## Lipids detected in the CA1 hippocampus of neurologically normal older humans

Post-mortem tissue from the CA1 region of the hippocampus was taken from neurologically normal human donors over 65. Lipids were extracted from tissue homogenates with a single-phase butanol–methanol method and measured by liquid chromatography–mass spectrometry against class-specific internal standards. Donors of different TMEM106B rs1990622 and APOE genotypes, both known dementia risk loci, are pooled here. The hippocampus was chosen because it is especially prone to atrophy with ageing and in neurodegenerative disease.

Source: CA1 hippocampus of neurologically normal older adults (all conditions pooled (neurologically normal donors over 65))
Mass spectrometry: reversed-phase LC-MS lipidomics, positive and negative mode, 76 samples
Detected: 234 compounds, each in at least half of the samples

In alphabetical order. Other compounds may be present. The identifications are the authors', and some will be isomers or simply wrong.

metabolite,found_in
CAR 14:0,76/76
CAR 16:0,76/76
CAR 18:0,76/76
CAR 18:1,76/76
CE 18:1,76/76
CE 20:3,76/76
CE 20:4,76/76
CE 22:6,76/76
Cer 18:1;O2/16:0,76/76
Cer 18:1;O2/18:0,76/76
Cer 18:1;O2/20:0,76/76
Cer 18:1;O2/22:0,76/76
Cer 18:1;O2/22:1,76/76
Cer 18:1;O2/24:0,76/76
Cer 18:1;O2/24:1,76/76
Cer 18:2;O2/18:0,76/76
Cholesterol,76/76
DG 16:0_18:1,76/76
DG 18:0_18:0,76/76
DG 18:0_18:1,76/76
DG 18:0_20:3,76/76
DG 18:0_20:4,76/76
DG 18:0_22:4,76/76
DG 18:0_22:6,76/76
DG 18:1_18:1,76/76
DG 18:1_20:4,76/76
DG 18:1_22:6,76/76
Hex2Cer 18:1;O2/16:0,76/76
Hex2Cer 18:1;O2/18:0,76/76
Hex2Cer 18:1;O2/20:0,76/76
Hex2Cer 18:1;O2/22:0,76/76
Hex2Cer 18:1;O2/22:1,76/76
Hex2Cer 18:1;O2/23:0,76/76
Hex2Cer 18:1;O2/23:1,76/76
Hex2Cer 18:1;O2/24:0,76/76
Hex2Cer 18:1;O2/24:1,76/76
Hex2Cer 18:1;O2/25:0,76/76
Hex2Cer 18:1;O2/25:1,76/76
Hex2Cer 18:1;O2/26:0,76/76
Hex2Cer 18:1;O2/26:1,76/76
HexCer 18:1;O2/16:0,76/76
HexCer 18:1;O2/16:0;O,76/76
HexCer 18:1;O2/18:0,76/76
HexCer 18:1;O2/18:0;O,76/76
HexCer 18:1;O2/20:0,76/76
HexCer 18:1;O2/20:0;O,76/76
HexCer 18:1;O2/22:0,76/76
HexCer 18:1;O2/22:0;O,76/76
HexCer 18:1;O2/22:1,76/76
HexCer 18:1;O2/22:1;O,76/76
HexCer 18:1;O2/23:0,76/76
HexCer 18:1;O2/23:0;O,76/76
HexCer 18:1;O2/23:1,76/76
HexCer 18:1;O2/23:1;O,76/76
HexCer 18:1;O2/24:0,76/76
HexCer 18:1;O2/24:0;O,76/76
HexCer 18:1;O2/24:1,76/76
HexCer 18:1;O2/24:1;O,76/76
HexCer 18:1;O2/25:0,76/76
HexCer 18:1;O2/25:0;O,76/76
HexCer 18:1;O2/25:1,76/76
HexCer 18:1;O2/25:1;O,76/76
HexCer 18:2;O2/18:0,76/76
LPA 16:0,76/76
LPA 18:0,75/76
LPA 18:1,76/76
LPA 22:6,76/76
LPC 16:0,76/76
LPC 16:1,76/76
LPC 18:0,76/76
LPC 18:1,76/76
LPC 18:2,76/76
LPC 20:3,76/76
LPC 20:4,76/76
LPC 22:4,76/76
LPC 22:5,76/76
LPC 22:6,76/76
LPE 16:0,76/76
LPE 16:1,76/76
LPE 18:0,76/76
LPE 18:1,76/76
LPE 18:2,76/76
LPE 20:3,76/76
LPE 20:4,76/76
LPE 22:4,76/76
LPE 22:5,76/76
LPE 22:6,76/76
LPS 18:0,76/76
LPS 18:1,76/76
LPS 20:3,76/76
LPS 20:4,76/76
LPS 22:4,76/76
LPS 22:5,76/76
LPS 22:6,76/76
PA 16:0_16:0,76/76
PA 16:0_18:1,76/76
PA 16:0_20:4,76/76
PA 16:0_22:6,76/76
PA 18:0_18:0,76/76
PA 18:0_20:1,76/76
PA 18:0_20:4,76/76
PA 18:0_22:6,76/76
PA 18:1_18:1,76/76
PA 18:1_20:1,76/76
PA 18:1_20:4,76/76
PA 18:1_22:6,76/76
PC 32:0,76/76
PC 34:0,76/76
PC 34:1,76/76
PC 34:2,76/76
PC 36:0,76/76
PC 36:1,76/76
PC 36:2,76/76
PC 36:3,76/76
PC 36:4,76/76
PC 36:5,76/76
PC 38:3,76/76
PC 38:4,76/76
PC 38:5,76/76
PC 38:6,76/76
PC 38:7,76/76
PC 40:5,76/76
PC 40:6,76/76
PC 40:7,76/76
PC 42:10,76/76
PC 44:12,76/76
PE 34:1,76/76
PE 34:2,76/76
PE 36:1,76/76
PE 36:2,76/76
PE 36:4,76/76
PE 38:1,76/76
PE 38:4,76/76
PE 38:5,76/76
PE 38:6,76/76
PE 40:4,76/76
PE 40:6,76/76
PE 40:7,76/76
PE 42:10,76/76
PE 44:12,76/76
PE P-16:0/18:1,76/76
PE P-16:0/20:4,76/76
PE P-16:0/22:6,76/76
PE P-18:0/18:1,76/76
PE P-18:0/20:1,76/76
PE P-18:0/20:4,76/76
PE P-18:0/22:4,76/76
PE P-18:0/22:6,76/76
PE P-18:1/18:1,76/76
PE P-18:1/20:4,76/76
PE P-18:1/22:6,76/76
PG 16:0_18:0,76/76
PG 16:0_18:1,76/76
PG 16:0_20:4,76/76
PG 16:0_22:6,76/76
PG 18:0_18:0,76/76
PG 18:0_18:1,76/76
PG 18:0_18:2,76/76
PG 18:0_20:4,76/76
PG 18:0_22:5,75/76
PG 18:1_20:4,76/76
PG 18:1_22:6,76/76
PG 20:4_22:6,76/76
PG 22:6_22:6,76/76
PI 16:0_18:0,76/76
PI 16:0_18:1,76/76
PI 16:0_20:4,76/76
PI 16:0_22:6,75/76
PI 18:0_18:0,76/76
PI 18:0_18:1,76/76
PI 18:0_18:2,76/76
PI 18:0_20:4,76/76
PI 18:0_22:5,75/76
PI 18:0_22:6,76/76
PI 18:1_20:4,76/76
PI 18:1_22:6,76/76
PS 16:0_18:0,76/76
PS 16:0_18:1,76/76
PS 16:0_20:4,76/76
PS 16:0_22:6,76/76
PS 18:0_18:0,76/76
PS 18:0_18:1,76/76
PS 18:0_18:2,76/76
PS 18:0_20:4,76/76
PS 18:0_22:5,76/76
PS 18:0_22:6,76/76
PS 18:1_20:4,76/76
PS 18:1_22:6,76/76
PS 20:4_22:6,76/76
PS 22:6_22:6,76/76
S1P,74/76
SHexCer 18:1;O2/16:0,76/76
SHexCer 18:1;O2/18:0,76/76
SHexCer 18:1;O2/20:0,76/76
SHexCer 18:1;O2/22:0,76/76
SHexCer 18:1;O2/22:0;O,76/76
SHexCer 18:1;O2/22:1,76/76
SHexCer 18:1;O2/22:1;O,76/76
SHexCer 18:1;O2/23:0,76/76
SHexCer 18:1;O2/23:0;O,76/76
SHexCer 18:1;O2/23:1,76/76
SHexCer 18:1;O2/23:1;O,76/76
SHexCer 18:1;O2/24:0,76/76
SHexCer 18:1;O2/24:0;O,76/76
SHexCer 18:1;O2/24:1,76/76
SHexCer 18:1;O2/24:1;O,76/76
SHexCer 18:1;O2/25:0,76/76
SHexCer 18:1;O2/25:0;O,76/76
SHexCer 18:1;O2/25:1,76/76
SHexCer 18:1;O2/25:1;O,76/76
SM 18:1;O2/16:0,76/76
SM 18:1;O2/18:0,76/76
SM 18:1;O2/20:0,76/76
SM 18:1;O2/22:0,76/76
SM 18:1;O2/24:0,76/76
SM 36:2;O2,76/76
SM 40:2;O2,76/76
SM 42:2;O2,76/76
Sphingosine,74/76
TG 48:0,76/76
TG 48:1,76/76
TG 50:0,76/76
TG 50:1,76/76
TG 50:2,76/76
TG 52:0,76/76
TG 52:1,76/76
TG 52:2,76/76
TG 54:0,76/76
TG 54:2,76/76
TG 54:3,76/76
TG 56:5,76/76
TG 56:7,76/76
TG 58:10,76/76
TG 58:6,76/76

Many of the species are myelin-type sphingolipids, including sulfatides (SHexCer), hexosylceramides and their hydroxylated forms, mostly with very-long acyl chains of 22 to 26 carbons. Ethanolamine plasmalogens (PE P-) and phospholipids carrying docosahexaenoic acid (22:6), both typical of brain membranes, are also well represented. This list is not ranked by amount, so position says nothing about abundance.